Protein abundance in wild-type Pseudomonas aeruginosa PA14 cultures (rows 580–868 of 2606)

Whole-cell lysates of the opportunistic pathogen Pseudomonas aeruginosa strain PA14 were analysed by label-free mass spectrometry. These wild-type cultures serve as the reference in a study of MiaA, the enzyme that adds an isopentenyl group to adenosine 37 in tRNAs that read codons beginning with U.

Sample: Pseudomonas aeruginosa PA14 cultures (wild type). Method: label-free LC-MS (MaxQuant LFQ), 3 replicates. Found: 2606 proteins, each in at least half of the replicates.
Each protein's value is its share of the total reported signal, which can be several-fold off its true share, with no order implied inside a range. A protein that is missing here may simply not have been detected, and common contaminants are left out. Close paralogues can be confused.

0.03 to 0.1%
  accD – Acetyl-coenzyme A carboxylase carboxyl transferase subunit beta
  aguA – Agmatine deiminase
  apt – Adenine phosphoribosyltransferase
  argC – N-acetyl-gamma-glutamyl-phosphate reductase
  aroB – 3-dehydroquinate synthase
  aroC – Chorismate synthase
  csy2 – CRISPR-associated protein Csy2
  cysD – Sulfate adenylyltransferase subunit 2
  dppA4 – Di/tripeptide-binding protein 4
  era – GTPase Era
  fadA – 3-ketoacyl-CoA thiolase
  fadB – Fatty acid oxidation complex subunit alpha
  folD – Bifunctional protein FolD
  hemC – Porphobilinogen deaminase
  hemE – Uroporphyrinogen decarboxylase
  hemL – Glutamate-1-semialdehyde 2,1-aminomutase
  hisZ – ATP phosphoribosyltransferase regulatory subunit
  hldE – Bifunctional protein HldE
  ispG – 4-hydroxy-3-methylbut-2-en-1-yl diphosphate synthase (flavodoxin)
  kdsA – 2-dehydro-3-deoxyphosphooctonate aldolase
  lepA – Elongation factor 4
  miaB – tRNA-2-methylthio-N(6)-dimethylallyladenosine synthase
  mutS – DNA mismatch repair protein MutS
  nagZ – Beta-hexosaminidase
  nfuA – Fe/S biogenesis protein NfuA
  nqrF – Na(+)-translocating NADH-quinone reductase subunit F
  nuoB – NADH-quinone oxidoreductase subunit B
  nuoC – NADH-quinone oxidoreductase subunit C/D
  PA14_01020 – Type VI secretion system contractile sheath large subunit
  PA14_01560
  PA14_01600
  PA14_03360 – DUF3944 domain-containing protein
  PA14_03370 – Zinc-ribbon domain-containing protein
  PA14_04010 – Transcriptional regulator
  PA14_04150
  PA14_05230 – Probable cystathionine gamma-lyase
  PA14_05390
  PA14_05840
  PA14_05860 – Putative long-chain acyl-CoA thioester hydrolase family protein
  PA14_06150 – PPM-type phosphatase domain-containing protein
  PA14_08450 – Putative membrane protein
  PA14_09050
  PA14_09180
  PA14_12210
  PA14_13190 – PIN domain-containing protein
  PA14_13990 – Putative amino acid ABC transporter
  PA14_15030
  PA14_15470
  PA14_15590 – DEAD/DEAH-box helicase domain-containing protein
  PA14_16050
  PA14_16150 – Putative phage shock protein
  PA14_16330 – WG repeat-containing protein
  PA14_16950
  PA14_17250
  PA14_17260
  PA14_17400
  PA14_17550 – AMP nucleosidase
  PA14_17960
  PA14_18140
  PA14_18590 – UPF0246 protein PA14_18590
  PA14_19470
  PA14_19600 – HopJ type III effector protein
  PA14_20970
  PA14_22710
  PA14_22760
  PA14_23070
  PA14_23450
  PA14_23470
  PA14_23930
  PA14_24170
  PA14_24270
  PA14_24790
  PA14_24980 – MOSC domain-containing protein
  PA14_25320
  PA14_25490 – Putative tolQ-type transport protein
  PA14_25800 – Putative transcriptional regulator, TetR family
  PA14_27330
  PA14_27730
  PA14_27910 – Putative thioesterase
  PA14_27940 – Putative two-component response regulator
  PA14_28340 – Putative peroxidase
  PA14_28920 – Putative chaperone
  PA14_29110
  PA14_30280
  PA14_30570
  PA14_32280 – Immunity protein Imm33 domain-containing protein
  PA14_33040
  PA14_34490 – Putative acyl-CoA dehydrogenase
  PA14_34670 – Putative enzyme of the cupin superfamily
  PA14_34870
  PA14_35520
  PA14_35810 – Phage Gp37/Gp68 family protein
  PA14_36320
  PA14_38470
  PA14_38660
  PA14_40770
  PA14_40860 – Putative sterol carrier protein
  PA14_41020
  PA14_41390
  PA14_41640 – Putative 4-hydroxy-4-methyl-2-oxoglutarate aldolase
  PA14_41710 – Putative membrain protein
  PA14_41950 – Putative enoyl-CoA hydratase/isomerase
  PA14_42850
  PA14_43530 – Putative glutathione S-transferase
  PA14_44300
  PA14_44970
  PA14_45110
  PA14_45780
  PA14_46960
  PA14_47490 – Putative enzyme
  PA14_48590 – Methyltransferase domain-containing protein
  PA14_49180
  PA14_50520
  PA14_50570 – Tetratricopeptide repeat protein
  PA14_51380
  PA14_51570 – Uncharacterized protein
  PA14_51720
  PA14_51740
  PA14_51750
  PA14_51980 – Arsenate reductase
  PA14_52130 – Chain-length determining protein
  PA14_52700
  PA14_52750
  PA14_53820 – N-acetylmuramoyl-L-alanine amidase
  PA14_54410
  PA14_54430
  PA14_54660 – 3-hydroxyisobutyryl-CoA hydrolase
  PA14_55080 – Exonuclease VII large subunit C-terminal domain-containing protein
  PA14_56060
  PA14_56160
  PA14_56370 – Putative amidase/protease
  PA14_57130 – Nucleotide-binding protein PA14_57130
  PA14_57370
  PA14_57410
  PA14_57510 – Putative secreted lipoprotein
  PA14_57560 – Cytochrome b
  PA14_57770
  PA14_57850 – Mce/MlaD domain-containing protein
  PA14_57970 – Nucleotide-binding protein PA14_57970
  PA14_58050
  PA14_58070 – Putative tldD protein
  PA14_59150 – Single-stranded DNA-binding protein
  PA14_60100
  PA14_60500
  PA14_60550 – endopeptidase La
  PA14_61290 – Putative lipoprotein
  PA14_61400
  PA14_61430 – Aminopeptidase
  PA14_62150
  PA14_62560
  PA14_63030
  PA14_63170
  PA14_64030 – DUF2333 family protein
  PA14_64520 – ferroxidase
  PA14_65300
  PA14_65570 – Histidine kinase
  PA14_65590 – ABC-type transport auxiliary lipoprotein component domain-containing protein
  PA14_65605
  PA14_65630 – Putative aspartyl protease
  PA14_65660
  PA14_66190 – Serine/threonine protein kinase
  PA14_66620
  PA14_66690 – Putative protease
  PA14_67460 – Putative lipoprotein
  PA14_67740
  PA14_68190
  PA14_68200
  PA14_68210
  PA14_68710
  PA14_68940 – Uncharacterized protein
  PA14_69230
  PA14_69420
  PA14_69470
  PA14_69670
  PA14_69990
  PA14_70240
  PA14_71600
  PA14_71740
  PA14_71820
  PA14_72380
  pgi – Glucose-6-phosphate isomerase
  pheS – Phenylalanine--tRNA ligase alpha subunit
  proA – Gamma-glutamyl phosphate reductase
  psd – Phosphatidylserine decarboxylase proenzyme
  pstS – Phosphate-binding protein PstS
  purH – Bifunctional purine biosynthesis protein PurH
  pyrD – Dihydroorotate dehydrogenase (quinone)
  pyrE – Orotate phosphoribosyltransferase
  pyrF – Orotidine 5'-phosphate decarboxylase
  rph – Ribonuclease PH
  rpiA – Ribose-5-phosphate isomerase A
  rpsF – Small ribosomal subunit protein bS6
  secB – Protein-export protein SecB
  selA – L-seryl-tRNA(Sec) selenium transferase
  tgt – Queuine tRNA-ribosyltransferase
  thyA – Thymidylate synthase
  trpA – Tryptophan synthase alpha chain
  xpt – Xanthine phosphoribosyltransferase

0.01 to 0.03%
  apaG – Protein ApaG
  betA – Oxygen-dependent choline dehydrogenase
  cas6f – CRISPR-associated endonuclease Cas6/Csy4
  cheZ – Protein phosphatase CheZ
  csy1 – CRISPR-associated protein Csy1
  dppB – Di/tripeptide transport system permease protein DppB
  glk – Glucokinase
  lolA – Outer-membrane lipoprotein carrier protein
  maeA – NAD-dependent malic enzyme
  murC – UDP-N-acetylmuramate--L-alanine ligase
  nuoI – NADH-quinone oxidoreductase subunit I
  orn – Oligoribonuclease
  PA14_00570 – Curli production assembly/transport component CsgG
  PA14_00670 – DUF1993 domain-containing protein
  PA14_01100
  PA14_01720
  PA14_02220 – Putative chemotaxis transducer
  PA14_03650
  PA14_03860 – Putative glutamine synthetase
  PA14_04100 – DUF4399 domain-containing protein
  PA14_04300 – DUF1508 domain-containing protein
  PA14_04320
  PA14_04910
  PA14_05150
  PA14_05530
  PA14_07660 – UPF0229 protein PA14_07660
  PA14_07730
  PA14_09220
  PA14_10560 – DUF934 domain-containing protein
  PA14_12490
  PA14_13090 – Probable 3-ketoacyl-CoA thiolase
  PA14_13140 – DUF1329 domain-containing protein
  PA14_13580 – Quaternary amine transport ATP-binding protein
  PA14_14740
  PA14_16190 – AAA family ATPase
  PA14_16370 – Putative membrane protein
  PA14_18070 – Putative periplasmic metal-binding protein
  PA14_18600 – Putative ABC transporter, ATP-binding protein
  PA14_22460 – Putative hydrolase, alpha/beta fold family
  PA14_23080
  PA14_23090
  PA14_23500
  PA14_24880 – Putative lipoprotein
  PA14_25030 – Uncharacterized protein
  PA14_25210 – Probable S-methyl-5'-thioinosine phosphorylase
  PA14_25230
  PA14_25670
  PA14_25780
  PA14_27000 – Putative methyl-accepting chemotaxis protein
  PA14_27150 – Putative ABC transporter, ATP-binding protein
  PA14_28800 – Fido domain-containing protein
  PA14_29850
  PA14_30770 – Putative transcriptional regulator, AsnC family
  PA14_33900 – Putative aldehyde dehydrogenase
  PA14_34970
  PA14_37710
  PA14_39925
  PA14_41440
  PA14_42820 – Putative hydrolase, isochorismatase family
  PA14_42860 – Bacteriohemerythrin
  PA14_43030 – Type VI secretion system contractile sheath large subunit
  PA14_44420
  PA14_47500
  PA14_49510
  PA14_51690
  PA14_51930
  PA14_53220
  PA14_53420
  PA14_53480
  PA14_54480 – Folate-binding protein
  PA14_56220 – Putative universal stress protein
  PA14_57110 – Small-conductance mechanosensitive channel
  PA14_58700
  PA14_62020 – Paraquat-inducible protein B-like protein
  PA14_62540
  PA14_65130
  PA14_65190
  PA14_65480
  PA14_66080
  PA14_66660
  PA14_66890 – Polyhydroxyalkanoic acid system protein
  PA14_68560
  PA14_68900
  PA14_69010 – UPF0149 protein PA14_69010
  PA14_69700 – DUF484 family protein
  PA14_70620
  PA14_70790 – Putative two-component response regulator
  PA14_72930 – Tim44-like domain-containing protein
  prfC – Peptide chain release factor 3
  serC – Phosphoserine aminotransferase
  ubiD – 3-octaprenyl-4-hydroxybenzoate carboxy-lyase